== Cpsf100, Probable cleavage and polyadenylation specificity factor subunit 2, Drosophila melanogaster ==

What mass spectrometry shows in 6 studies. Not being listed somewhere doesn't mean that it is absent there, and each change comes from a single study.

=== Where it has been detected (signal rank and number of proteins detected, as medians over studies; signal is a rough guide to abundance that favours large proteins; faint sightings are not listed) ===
- preblastoderm embryo extract	rank 960 of 2500 (1 study)
- S2R+ cells	rank 1400 of 4200 (1 study)
- prepupa	rank 4500 of 6900 (1 study)

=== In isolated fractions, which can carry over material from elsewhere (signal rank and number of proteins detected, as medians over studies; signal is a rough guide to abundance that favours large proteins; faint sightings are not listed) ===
- embryo, nucleus	rank 650 of 3600 (1 study)
- S2 cells, lipid droplets	rank 1000 of 4100 (1 study)

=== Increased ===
- dissected guts of adult male Drosophila melanogaster | P. entomophila infection (6 h) vs uninfected | 1.5x (n=5)
- dissected guts of adult male Drosophila melanogaster | P. entomophila infection (16 h) vs uninfected | 1.6x (n=5)